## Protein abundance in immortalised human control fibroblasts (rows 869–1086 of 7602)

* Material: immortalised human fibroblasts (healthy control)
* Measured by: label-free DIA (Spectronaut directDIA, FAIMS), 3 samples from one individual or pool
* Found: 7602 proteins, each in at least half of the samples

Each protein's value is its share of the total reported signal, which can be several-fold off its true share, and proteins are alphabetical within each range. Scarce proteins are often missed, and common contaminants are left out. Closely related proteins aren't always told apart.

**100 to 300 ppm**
gene name	protein
ABHD10	Palmitoyl-protein thioesterase ABHD10, mitochondrial
ACADM	Medium-chain specific acyl-CoA dehydrogenase, mitochondrial
ADAR	Double-stranded RNA-specific adenosine deaminase
ADH5	Alcohol dehydrogenase class-3
AFG3L2	Mitochondrial inner membrane m-AAA protease component AFG3L2
AGK	Acylglycerol kinase, mitochondrial
AIMP1	Aminoacyl tRNA synthase complex-interacting multifunctional protein 1
ALDH7A1	Alpha-aminoadipic semialdehyde dehydrogenase
ANLN	Anillin
ANP32A	Acidic leucine-rich nuclear phosphoprotein 32 family member A
APOL2	Apolipoprotein L2
ARID4B	AT-rich interactive domain-containing protein 4B
ARL6IP5	PRA1 family protein 3
ATIC	Bifunctional purine biosynthesis protein ATIC
ATP2B4	Plasma membrane calcium-transporting ATPase 4
BASP1	Brain acid soluble protein 1
BOP1	Ribosome biogenesis protein BOP1
BPNT2	Golgi-resident adenosine 3',5'-bisphosphate 3'-phosphatase
CAND1	Cullin-associated NEDD8-dissociated protein 1
CAPN2	Calpain-2 catalytic subunit
CCAR2	Cell cycle and apoptosis regulator protein 2
CCDC47	PAT complex subunit CCDC47
CD151	CD151 antigen
CD81	CD81 antigen
CDIPT	CDP-diacylglycerol--inositol 3-phosphatidyltransferase
CDK1	Cyclin-dependent kinase 1
CELF1	CUGBP Elav-like family member 1
CFL2	Cofilin-2
CIRBP	Cold-inducible RNA-binding protein
CNPY2	Protein canopy homolog 2
COL3A1	Collagen alpha-1(III) chain
COPE	Coatomer subunit epsilon
COTL1	Coactosin-like protein
COX6B1	Cytochrome c oxidase subunit 6B1
CPOX	Oxygen-dependent coproporphyrinogen-III oxidase, mitochondrial
CSDE1	Cold shock domain-containing protein E1
CTNNB1	Catenin beta-1
CTNNBL1	Beta-catenin-like protein 1
CYB5A	Cytochrome b5
CYB5R1	NADH-cytochrome b5 reductase 1
CYC1	Cytochrome c1, heme protein, mitochondrial
DCTN2	Dynactin subunit 2
DDX23	Probable ATP-dependent RNA helicase DDX23
DDX27	Probable ATP-dependent RNA helicase DDX27
DDX50	ATP-dependent RNA helicase DDX50
DHCR7	7-dehydrocholesterol reductase
DKC1	H/ACA ribonucleoprotein complex subunit DKC1
DLAT	Dihydrolipoyllysine-residue acetyltransferase component of pyruvate dehydrogenase complex, mitochondrial
DNAJC11	DnaJ homolog subfamily C member 11
DNM2	Dynamin-2
DNMT1	DNA (cytosine-5)-methyltransferase 1
EBP	3-beta-hydroxysteroid-Delta(8),Delta(7)-isomerase
ECE1	Endothelin-converting enzyme 1
ECI1	Enoyl-CoA delta isomerase 1, mitochondrial
EGFR	Epidermal growth factor receptor
EIF3H	Eukaryotic translation initiation factor 3 subunit H
EIF3M	Eukaryotic translation initiation factor 3 subunit M
EIF4B	Eukaryotic translation initiation factor 4B
EMILIN1	EMILIN-1
ENG	Endoglin
ERAP1	Endoplasmic reticulum aminopeptidase 1
ERLIN1	Erlin-1
ETF1	Eukaryotic peptide chain release factor subunit 1
EXOSC2	Exosome complex component RRP4
EXOSC9	Exosome complex component RRP45
FAF2	FAS-associated factor 2
FARSB	Phenylalanine--tRNA ligase beta subunit
FBN2	Fibrillin-2
FGF2	Fibroblast growth factor 2
FSTL1	Follistatin-related protein 1
FTSJ3	pre-rRNA 2'-O-ribose RNA methyltransferase FTSJ3
G6PD	Glucose-6-phosphate 1-dehydrogenase
GART	Trifunctional purine biosynthetic protein adenosine-3
GBA1	Lysosomal acid glucosylceramidase
GET3	ATPase GET3
GFM1	Elongation factor G, mitochondrial
GMPS	GMP synthase [glutamine-hydrolyzing]
GPNMB	Transmembrane glycoprotein NMB
GRSF1	G-rich sequence factor 1
GSN	Gelsolin
HARS1	Histidine--tRNA ligase, cytoplasmic
HCFC1	Host cell factor 1
HDAC2	Histone deacetylase 2
HMGB2	High mobility group protein B2
HMOX1	Heme oxygenase 1
HPCAL1	Hippocalcin-like protein 1
HSDL2	Hydroxysteroid dehydrogenase-like protein 2
HSPG2	Basement membrane-specific heparan sulfate proteoglycan core protein
IARS1	Isoleucine--tRNA ligase, cytoplasmic
IARS2	Isoleucine--tRNA ligase, mitochondrial
IGF2BP2	Insulin-like growth factor 2 mRNA-binding protein 2
IKBIP	Inhibitor of nuclear factor kappa-B kinase-interacting protein
KIF5B	Kinesin-1 heavy chain
KPNA3	Importin subunit alpha-4
KRR1	KRR1 small subunit processome component homolog
KTN1	Kinectin
LAMB1	Laminin subunit beta-1
LAMC1	Laminin subunit gamma-1
LETM1	Mitochondrial proton/calcium exchanger protein
LONP1	Lon protease homolog, mitochondrial
LOXL2	Lysyl oxidase homolog 2
LRP1	Prolow-density lipoprotein receptor-related protein 1
LRPAP1	Alpha-2-macroglobulin receptor-associated protein
LSM2	U6 snRNA-associated Sm-like protein LSm2
LUC7L2	Putative RNA-binding protein Luc7-like 2
MCM6	DNA replication licensing factor MCM6
ME2	NAD-dependent malic enzyme, mitochondrial
MOGS	Mannosyl-oligosaccharide glucosidase
MPDU1	Mannose-P-dolichol utilization defect 1 protein
MRC2	C-type mannose receptor 2
MRPL12	Large ribosomal subunit protein bL12m
MRPS2	Small ribosomal subunit protein uS2m
MRPS22	Small ribosomal subunit protein mS22
MRPS27	Small ribosomal subunit protein mS27
MRPS34	Small ribosomal subunit protein mS34
MT-ATP6	ATP synthase F(0) complex subunit a
MTCH2	Mitochondrial carrier homolog 2
MTHFD2	Bifunctional methylenetetrahydrofolate dehydrogenase/cyclohydrolase, mitochondrial
MVP	Major vault protein
MYDGF	Myeloid-derived growth factor
NCLN	BOS complex subunit NCLN
NCSTN	Nicastrin
NDUFA10	NADH dehydrogenase [ubiquinone] 1 alpha subcomplex subunit 10, mitochondrial
NDUFA2	NADH dehydrogenase [ubiquinone] 1 alpha subcomplex subunit 2
NDUFA8	NADH dehydrogenase [ubiquinone] 1 alpha subcomplex subunit 8
NDUFS7	NADH dehydrogenase [ubiquinone] iron-sulfur protein 7, mitochondrial
NDUFV1	NADH dehydrogenase [ubiquinone] flavoprotein 1, mitochondrial
NENF	Neudesin
NIBAN2	Protein Niban 2
NOC2L	Nucleolar complex protein 2 homolog
NOC3L	Nucleolar complex protein 3 homolog
NOP58	Nucleolar protein 58
NSA2	Ribosome biogenesis protein NSA2 homolog
NUCB1	Nucleobindin-1
NUP153	Nuclear pore complex protein Nup153
NUP62	Nuclear pore glycoprotein p62
NUP93	Nuclear pore complex protein Nup93
NUP98	Nuclear pore complex protein Nup98-Nup96
OCIAD1	OCIA domain-containing protein 1
OSTC	Oligosaccharyltransferase complex subunit OSTC
PAFAH1B1	Platelet-activating factor acetylhydrolase IB subunit beta
PDCD6IP	Programmed cell death 6-interacting protein
PFKL	ATP-dependent 6-phosphofructokinase, liver type
PFN2	Profilin-2
PGAM5	Serine/threonine-protein phosphatase PGAM5, mitochondrial
PICALM	Phosphatidylinositol-binding clathrin assembly protein
PLBD2	Putative phospholipase B-like 2
PLCH1	1-phosphatidylinositol 4,5-bisphosphate phosphodiesterase eta-1
PMPCA	Mitochondrial-processing peptidase subunit alpha
PMPCB	Mitochondrial-processing peptidase subunit beta
PNPT1	Polyribonucleotide nucleotidyltransferase 1, mitochondrial
POGLUT3	Protein O-glucosyltransferase 3
POR	NADPH--cytochrome P450 reductase
POTEJ	POTE ankyrin domain family member J
PPP1CC	Serine/threonine-protein phosphatase PP1-gamma catalytic subunit
PRAF2	PRA1 family protein 2
PRKACB	cAMP-dependent protein kinase catalytic subunit beta
PRPF31	U4/U6 small nuclear ribonucleoprotein Prp31
PRPF40A	Pre-mRNA-processing factor 40 homolog A
PSMC1	26S proteasome regulatory subunit 4
PSMD1	26S proteasome non-ATPase regulatory subunit 1
PSMD13	26S proteasome non-ATPase regulatory subunit 13
PSMD7	26S proteasome non-ATPase regulatory subunit 7
PSPC1	Paraspeckle component 1
PYGM	Glycogen phosphorylase, muscle form
RAB34	Ras-related protein Rab-34
RANBP2	E3 SUMO-protein ligase RanBP2
RBM25	RNA-binding protein 25
RBM4B	RNA-binding protein 4B
REEP5	Receptor expression-enhancing protein 5
RPF2	Ribosome production factor 2 homolog
RPL37A	Large ribosomal subunit protein eL43
RRP1	Ribosomal RNA processing protein 1 homolog A
RRP12	RRP12-like protein
RRS1	Ribosome biogenesis regulatory protein homolog
RTRAF	RNA transcription, translation and transport factor protein
S100A11	Protein S100-A11
SACM1L	Phosphatidylinositol-3-phosphatase SAC1
SCFD1	Sec1 family domain-containing protein 1
SERPINE1	Plasminogen activator inhibitor 1
SLC25A6	ADP/ATP translocase 3
SLC35B2	Adenosine 3'-phospho 5'-phosphosulfate transporter 1
SMAD2	Mothers against decapentaplegic homolog 2
SMC3	Structural maintenance of chromosomes protein 3
SMU1	WD40 repeat-containing protein SMU1
SNRPF	Small nuclear ribonucleoprotein F
SNX3	Sorting nexin-3
SOD2	Superoxide dismutase [Mn], mitochondrial
SON	Protein SON
SP140L	Nuclear body protein SP140-like protein
SPARC	SPARC
SPTLC1	Serine palmitoyltransferase 1
SRM	Spermidine synthase
SRSF10	Serine/arginine-rich splicing factor 10
SYPL1	Synaptophysin-like protein 1
TARDBP	TAR DNA-binding protein 43
TARS1	Threonine--tRNA ligase 1, cytoplasmic
TCOF1	Treacle protein
TFAM	Transcription factor A, mitochondrial
TIMM50	Mitochondrial import inner membrane translocase subunit TIM50
TMCO1	Calcium load-activated calcium channel
TMED2	Transmembrane emp24 domain-containing protein 2
TMEM126A	Transmembrane protein 126A
TMEM167A	Protein kish-A
TMEM214	Transmembrane protein 214
TMOD3	Tropomodulin-3
TOMM20	Mitochondrial import receptor subunit TOM20 homolog
TOR1AIP1	Torsin-1A-interacting protein 1
U2SURP	U2 snRNP-associated SURP motif-containing protein
UBE2I	SUMO-conjugating enzyme UBC9
UBE2V1	Ubiquitin-conjugating enzyme E2 variant 1
UBR5	E3 ubiquitin-protein ligase UBR5
UGDH	UDP-glucose 6-dehydrogenase
UPF1	Regulator of nonsense transcripts 1
WDR43	WD repeat-containing protein 43
XPO1	Exportin-1
XRN2	5'-3' exoribonuclease 2
ZNF207	BUB3-interacting and GLEBS motif-containing protein ZNF207